# SAUSA300_1703, Rhodanese-like domain protein in Staphylococcus aureus [A0A0H2XHE7]

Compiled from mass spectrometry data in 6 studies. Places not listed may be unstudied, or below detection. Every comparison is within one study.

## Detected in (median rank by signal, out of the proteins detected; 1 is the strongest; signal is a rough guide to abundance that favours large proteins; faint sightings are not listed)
• cultured cells | #580 of 1400 (6 studies, 220 to 810)

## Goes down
• Staphylococcus aureus JE2 (MRSA) cultures grown on agar; growth on bovine serum vs growth on BHI: 8.3x (n=5)
• Staphylococcus aureus JE2 (MRSA) cultures grown on agar; growth in milk vs growth on BHI: 9.9x (n=5)